# ADPGK, ADP-dependent glucokinase, Homo sapiens (entries 1 to 252 of 757)

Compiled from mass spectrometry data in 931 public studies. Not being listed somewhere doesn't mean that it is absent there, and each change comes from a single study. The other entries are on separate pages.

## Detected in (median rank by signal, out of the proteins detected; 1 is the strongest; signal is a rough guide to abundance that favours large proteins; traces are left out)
• monocyte-derived mature dendritic cells — #390 of 3900 (1 study)
• mature monocyte-derived dendritic cells (Homo sapiens with human herpesvirus 2) — #420 of 3800 (1 study)
• mature monocyte-derived dendritic cells — #430 of 3800 (1 study)
• mature monocyte-derived dendritic cells (Homo sapiens with human herpesvirus 1) — #440 of 3800 (1 study)
• NCI-H929 cells — #660 of 8500 (1 study)
• monocytes (Homo sapiens with Zika virus) — #390 of 2800 (1 study)
• monocyte-derived mature dendritic cells (Homo sapiens with Human alphaherpesvirus 1) — #480 of 3900 (1 study)
• monocyte-derived mature dendritic cells (Homo sapiens with Human alphaherpesvirus 2) — #480 of 3900 (1 study)
• peripheral blood AML blasts — #670 of 5500 (1 study)
• JJN-3 cells — #970 of 8400 (1 study)
• microglia — #930 of 7200 (1 study)
• AML blasts — #850 of 5800 (2 studies, 740 to 950)
• ML-2 cells — #890 of 5800 (1 study)
• monocyte-derived macrophages — #780 of 4300 (9 studies, middle half 600 to 820)
• bile duct — #810 of 4600 (1 study)
• SU.86.86 cells — #1100 of 7900 (1 study)
• myospheres — #620 of 2500 (1 study)
• acute myeloid leukemia cells — #830 of 4300 (1 study)
• induced hepatocytes — #970 of 5900 (1 study)
• 2-cell embryo — #1000 of 6100 (1 study)
• bronchoalveolar lavage fluid — #950 of 4600 (1 study)
• adipocytes — #790 of 3000 (1 study)
• BJ fibroblasts — #710 of 2500 (1 study)
• pancreatic cancer cells — #1100 of 6300 (3 studies, 750 to 3200)
• cultured cancer cells — #1300 of 8300 (1 study)
• iPSC-derived endothelial cells — #1200 of 6700 (1 study)
• iPSC-derived microglia — #1000 of 4800 (4 studies, 780 to 1700)
• peripheral blood leukemia cells — #1100 of 5600 (3 studies, 670 to 1200)
• A549 cells (Homo sapiens with Human adenovirus C serotype 5) — #1100 of 5600 (1 study)
• granulosa cells — #1000 of 4600 (3 studies, 980 to 1700)
• SCaBER cells — #1100 of 5400 (1 study)
• cultured adipocytes — #1200 of 6000 (1 study)
• 3D bone model — #900 of 3300 (1 study)
• bone marrow — #970 of 3800 (2 studies, 810 to 1100)
• visceral adipose tissue — #760 of 2300 (1 study)
• hepatic stellate cells — #1300 of 6400 (1 study)
• HSMM-C3 cells — #1100 of 4100 (1 study)
• internal thoracic artery endothelial cells — #910 of 3000 (1 study)
• THP-1 macrophages — #1200 of 4800 (8 studies, middle half 910 to 1400)
• OE33 cells — #1100 of 4600 (2 studies, 970 to 1300)
• NB4 cells — #1200 of 4900 (2 studies, 680 to 1700)
• liver sinusoidal endothelial cells — #1400 of 6800 (1 study)
• limbal epithelial stem cells — #1100 of 4100 (1 study)
• placenta barrier model — #1400 of 7000 (1 study)
• monocyte-derived dendritic cells — #800 of 2100 (1 study)
• peripheral blood leukocytes — #1100 of 4100 (1 study)
• cholangiocytes — #1500 of 7500 (1 study)
• Mono-Mac-6 cells — #1400 of 6000 (1 study)
• OVCAR-3 cells — #1500 of 7300 (3 studies, 1500 to 3500)
• PLB-985 cells — #1400 of 5900 (1 study)
• placenta — #900 of 2500 (1 study)
• H4 cells — #1300 of 5100 (1 study)
• BxPC-3 cells — #1100 of 3400 (2 studies, 1000 to 1100)
• NIH:OVCAR-3 cells — #1300 of 4900 (1 study)
• low-grade serous ovarian cancer cells — #1100 of 3400 (1 study)
• iPSC-derived macrophages — #1200 of 4500 (4 studies, 1000 to 1900)
• THP-1 cells (Homo sapiens with Mycobacterium marinum) — #1000 of 3100 (1 study)
• H226 cells — #1000 of 3100 (1 study)
• CD8+ T cells — #850 of 2100 (1 study)
• C-28/I2 cells — #1200 of 3800 (1 study)
• DKFZ-BT66 cells — #1400 of 5700 (1 study)
• AML cells — #1400 of 5800 (4 studies, 780 to 2000)
• prostate tumor orthograft (Homo sapiens with Mus musculus) — #1000 of 3000 (1 study)
• MM6 cells — #1400 of 5900 (1 study)
• blood platelets — #1200 of 4100 (1 study)
• HEK293T cells (Homo sapiens with Severe acute respiratory syndrome coronavirus 2) — #1400 of 5200 (1 study)
• germinal vesicle oocytes — #1500 of 6000 (1 study)
• circulating osteoprogenitor cells — #1000 of 2900 (1 study)
• bladder cancer cell lines — #1300 of 4900 (1 study)
• blood neutrophils — #1200 of 3800 (9 studies, middle half 1100 to 1500)
• U937 cells — #1500 of 5800 (5 studies, 1400 to 4800)
• A549-ACE2 cells (Homo sapiens with Severe acute respiratory syndrome-related coronavirus) — #1500 of 5700 (1 study)
• QH cells — #1200 of 3500 (1 study)
• chronic lymphocytic leukemia cells — #1300 of 3800 (3 studies, 950 to 1600)
• amniotic fluid cells — #1100 of 2700 (1 study)
• MDA-MB-231-LM2 cells — #1500 of 5600 (1 study)
• blood outgrowth endothelial cells — #1900 of 8300 (1 study)
• OCI-AML5 cells — #1600 of 5900 (1 study)
• CD4+ T cells — #1800 of 7700 (3 studies, 1400 to 2800)
• PL-21 cells — #1600 of 5700 (1 study)
• MDA-MB-415 cells — #1300 of 4000 (1 study)
• cancer-associated fibroblasts — #1700 of 6700 (2 studies, 1400 to 2000)
• SK-MEL-28 cells — #1700 of 7000 (2 studies, 1700 to 1800)
• CD34+ bone marrow cells — #1300 of 4100 (1 study)
• macrophages — #1300 of 3600 (2 studies, 780 to 1700)
• endothelial cells — #1400 of 4300 (1 study)
• THP-1 cells — #1400 of 4400 (19 studies, middle half 990 to 1800)
• neutrophils — #1200 of 3100 (4 studies, 960 to 1600)
• PNT1A cells — #1600 of 5300 (1 study)
• HFF-1 cells (Homo sapiens with Human betaherpesvirus 5) — #1500 of 5100 (1 study)
• U-87 MG cells — #1500 of 5200 (4 studies, 1100 to 2200)
• THP-1 cells (Homo sapiens with Semliki Forest virus) — #1500 of 4900 (1 study)
• RD cells — #1900 of 7700 (2 studies, 1300 to 2500)
• urothelial tumor cells — #1300 of 3700 (1 study)
• astrocytes (Homo sapiens with Severe acute respiratory syndrome coronavirus 2) — #1600 of 5600 (1 study)
• skeletal muscle myotubes — #1300 of 3400 (2 studies, 1100 to 1400)
• astrocytes (Homo sapiens with Human immunodeficiency virus 1 with Severe acute respiratory syndrome coronavirus 2) — #1600 of 5600 (1 study)
• OV231 cells — #1900 of 7200 (1 study)
• SKM-1 cells — #1700 of 6000 (1 study)
• SIG-M5 cells — #1700 of 5800 (1 study)
• EOL-1 cells — #1700 of 5900 (1 study)
• tumor-associated macrophages — #1500 of 4700 (2 studies, 1000 to 2000)
• Kasumi-1 cells — #1700 of 5900 (1 study)
• articular chondrocytes — #1900 of 7200 (1 study)
• WI-38 cells — #1100 of 2500 (1 study)
• valve interstitial cells — #1900 of 7600 (1 study)
• RH36 cells — #1500 of 4300 (1 study)
• leukemic stem/progenitor cells — #2000 of 7800 (1 study)
• mammary xenograft tumor (Homo sapiens with Mus musculus) — #2000 of 8100 (1 study)
• Tig120 fibroblasts — #1300 of 3500 (1 study)
• bronchial epithelial cells (Homo sapiens with Severe acute respiratory syndrome coronavirus 2) — #1700 of 5400 (1 study)
• MV4-11 cells — #1900 of 6700 (5 studies, 1000 to 2200)
• urothelial tumoroids — #1400 of 3800 (1 study)
• dermal fibroblasts — #1700 of 5700 (9 studies, middle half 1600 to 2100)
• ovarian tumor — #2000 of 7300 (3 studies, 1700 to 2700)
• dental pulp stem cells — #1500 of 4400 (1 study)
• monocytes — #1200 of 2900 (4 studies, 320 to 1700)
• Calu-3 cells — #2000 of 7400 (2 studies, 1500 to 2400)
• bronchial epithelial cells (Homo sapiens with Severe acute respiratory syndrome-related coronavirus) — #1700 of 5400 (1 study)
• oocytes — #1000 of 1900 (1 study)
• SF188 cells — #1200 of 2800 (1 study)
• A2780 cells — #2000 of 7300 (3 studies, 880 to 2900)
• nasal mucosa — #1500 of 4000 (1 study)
• naive pluripotent stem cells — #1500 of 4300 (1 study)
• astrocytes — #1600 of 4800 (2 studies, 1400 to 1800)
• MOLM-13 cells — #1800 of 5800 (3 studies, 790 to 2400)
• proximal tubular epithelial cells — #1900 of 6400 (1 study)
• LNCaP cells — #1800 of 6100 (6 studies, 1600 to 3700)
• sonicate fluid — #1200 of 2700 (1 study)
• IMR-90 cells — #2000 of 7500 (1 study)
• HUVEC — #1900 of 6500 (5 studies, 1800 to 3900)
• liver endothelial cells — #2200 of 8400 (1 study)
• endothelial colony forming cells — #2200 of 8300 (1 study)
• NCI-H1568 cells — #2000 of 7200 (1 study)
• cytotrophoblast progenitor cells — #1300 of 2900 (1 study)
• bronchial epithelial cells — #1800 of 5500 (1 study)
• Calu-3 cells (Homo sapiens with Severe acute respiratory syndrome coronavirus 2) — #2100 of 7400 (4 studies, 1400 to 2800)
• cardiac organoids — #2000 of 6600 (1 study)
• OPM-2 cells — #2200 of 8100 (1 study)
• HL-60 cells — #1800 of 5500 (4 studies, 900 to 2800)
• Huh7 cells — #2100 of 7200 (11 studies, middle half 1400 to 2600)
• HMy2.C1R cells — #2200 of 7700 (1 study)
• tumor pericytes — #1800 of 5600 (1 study)
• ME-1 cells — #1900 of 5800 (1 study)
• CD8+ CAR-T cells — #2000 of 6400 (1 study)
• HCCLM3 cells — #1900 of 5800 (1 study)
• LS1034 cells — #2200 of 7900 (1 study)
• fibroblasts (Homo sapiens with Human betaherpesvirus 5) — #2100 of 6900 (1 study)
• peripheral blood mononuclear cells — #1900 of 5900 (5 studies, 660 to 3100)
• TT cells — #2200 of 8100 (1 study)
• LPS141 cells — #2000 of 6600 (1 study)
• SCC-25 cells — #1400 of 3300 (1 study)
• cervical squamous cell carcinoma cells — #2000 of 6300 (1 study)
• IGROV1 cells — #1800 of 5200 (1 study)
• GAMG cells — #2100 of 7000 (2 studies, 1900 to 2300)
• bone marrow plasma cells — #1800 of 4900 (2 studies, 1300 to 2200)
• colorectal cancer organoids — #2000 of 6200 (3 studies, 1400 to 3400)
• Capan-2 cells — #1800 of 4900 (1 study)
• intestine — #1300 of 2600 (1 study)
• OECM-1 cells — #2100 of 6700 (1 study)
• B-ALL cells — #1100 of 1800 (1 study)
• PEO1 cells — #2000 of 6300 (1 study)
• lentoid bodies — #2400 of 8700 (1 study)
• glioblastoma primary cells — #1400 of 3200 (1 study)
• BT40 cells — #1800 of 4600 (1 study)
• iPSC-derived midbrain dopaminergic neurons — #2100 of 6800 (2 studies, 1300 to 3000)
• D283 Med cells — #2500 of 9600 (1 study)
• LP-1 cells — #2300 of 8100 (1 study)
• organotypic epidermis — #2100 of 6700 (1 study)
• HAP1 cells — #2200 of 7000 (11 studies, middle half 1800 to 3000)
• VM-Cub-1 cells — #1300 of 2400 (1 study)
• lung endothelial cells — #2400 of 8500 (1 study)
• brain endothelial cells — #2400 of 8500 (1 study)
• pelvis bone marrow — #1900 of 5500 (1 study)
• kidney endothelial cells — #2400 of 8500 (1 study)
• A549 cells — #2100 of 6300 (26 studies, middle half 1600 to 2900)
• enteroids — #2100 of 6300 (1 study)
• THP-1 macrophages (Homo sapiens with Vaccinia virus) — #2200 of 7200 (1 study)
• BPH1 cells — #1000 of 1600 (1 study)
• CuFi-5 cells — #1600 of 3700 (1 study)
• blastocyst — #2000 of 5800 (1 study)
• HaCaT cells — #2000 of 5800 (5 studies, 890 to 2900)
• neural stem cells — #2400 of 8400 (2 studies, 1600 to 3200)
• lung microvascular endothelial cells — #1800 of 4600 (1 study)
• skin organoid epidermis — #2200 of 7100 (1 study)
• SW1710 cells — #1300 of 2500 (1 study)
• esophagus — #1700 of 3800 (2 studies, 1000 to 2300)
• OCI-AML2 cells — #1900 of 5200 (2 studies, 1300 to 2600)
• 451Lu cells — #1700 of 4000 (1 study)
• cardiac endothelial cells — #2500 of 8400 (1 study)
• prostate cancer organoids — #2300 of 7100 (1 study)
• SK-MEL-147 cells — #2400 of 8000 (1 study)
• VCaP cells — #2200 of 6300 (2 studies, 2100 to 2200)
• pancreatic stellate cells — #1800 of 4200 (1 study)
• low-density neutrophils — #1600 of 3200 (1 study)
• MO3.13 cells — #1300 of 2400 (2 studies, 930 to 1700)
• N/TERT-1 keratinocytes — #2300 of 6900 (1 study)
• iPSC-derived astrocytes — #2300 of 6800 (4 studies, 1100 to 3800)
• SiHa cells (Homo sapiens with Human papillomavirus type 16) — #1700 of 3900 (1 study)
• NCI-H1975 cells — #2000 of 5500 (2 studies, 1600 to 2500)
• pericytes — #2200 of 6500 (1 study)
• HFFF-TERT fibroblasts (Homo sapiens with Human betaherpesvirus 5) — #2300 of 7000 (2 studies, 2100 to 2500)
• MCF10A cells — #2300 of 6800 (6 studies, 2000 to 3500)
• NCI-H838 cells — #1500 of 3100 (1 study)
• synovial fibroblasts — #2100 of 6000 (1 study)
• coronary artery endothelial cells — #1700 of 3900 (4 studies, 1100 to 2500)
• Huh7 cells (Homo sapiens with Severe acute respiratory syndrome coronavirus 2) — #2400 of 7600 (1 study)
• coronary artery smooth muscle cells — #1700 of 3600 (2 studies, 1600 to 1800)
• hTERT-BJ-5ta fibroblasts — #1300 of 2300 (1 study)
• UPMM2 cells — #1500 of 3000 (1 study)
• subcutaneous adipose tissue — #1600 of 3100 (2 studies, 570 to 2500)
• lung tumor — #1900 of 4700 (5 studies, 1300 to 3900)
• A431 cells — #2500 of 7900 (3 studies, 1000 to 2700)
• skin — #1900 of 4700 (3 studies, 1700 to 2800)
• adipose-derived stem cells — #1600 of 3100 (1 study)
• MelJuSo cells — #2000 of 5000 (2 studies, 1900 to 2100)
• induced regulatory T cells — #1700 of 3500 (1 study)
• memory T cells — #2100 of 5500 (1 study)
• iPSC-derived myoblasts — #2100 of 5700 (1 study)
• DKFZ-BT40 cells — #2100 of 5600 (1 study)
• MKN45 cells — #1400 of 2400 (1 study)
• bone marrow leukemic blasts — #1300 of 2200 (1 study)
• pancreatic duct-like organoids — #2000 of 5200 (2 studies, 1400 to 2700)
• COR-L24 cells — #2600 of 8500 (1 study)
• soleus muscle — #2200 of 5800 (1 study)
• U251 cells — #2100 of 5400 (3 studies, 1500 to 2200)
• myotubes — #1700 of 3700 (2 studies, 1500 to 2000)
• lung — #2500 of 7300 (4 studies, 1200 to 3700)
• HMC3 cells — #2600 of 8100 (2 studies, 1800 to 3400)
• WPMY-1 cells — #1600 of 3100 (1 study)
• jejunal enteroids — #2400 of 6700 (1 study)
• CD4+ CAR-T cells — #2100 of 5100 (1 study)
• Hs 578T cells — #2200 of 5800 (1 study)
• MRC-5 cells (Homo sapiens with Simian adenovirus Y25 with Severe acute respiratory syndrome coronavirus 2) — #2200 of 5900 (1 study)
• HFF cells infected with parasites (Toxoplasma gondii with Homo sapiens) — #1800 of 4000 (1 study)
• pelvis — #2100 of 5400 (1 study)
• CD8+ T cell clones — #1600 of 2800 (1 study)
• CaOV3 cells — #2100 of 5000 (1 study)
• temporal artery — #1900 of 4200 (1 study)
• RPMI-8226 cells — #2300 of 6200 (2 studies, 2100 to 2600)
• Expi293F cells — #1700 of 3400 (1 study)
• EA.hy926 cells — #2600 of 7900 (2 studies, 2500 to 2700)
• placental villi (Homo sapiens with Zika virus) — #1700 of 3200 (1 study)
• HFE145 cells — #1400 of 2400 (1 study)
• myoblasts — #1700 of 3400 (1 study)
• SD-1 cells — #2200 of 5700 (1 study)
• KYSE-270 cells — #2700 of 8300 (1 study)
• iPSC-derived cardiac cells — #2500 of 6800 (1 study)
• 293T cells — #2200 of 5400 (2 studies, 1600 to 2800)
• intestinal organoid monolayers (Homo sapiens with microbial community) — #2400 of 6300 (1 study)
• lymphoma cell lines — #2900 of 9100 (1 study)
• KG-1 cells — #2300 of 6000 (1 study)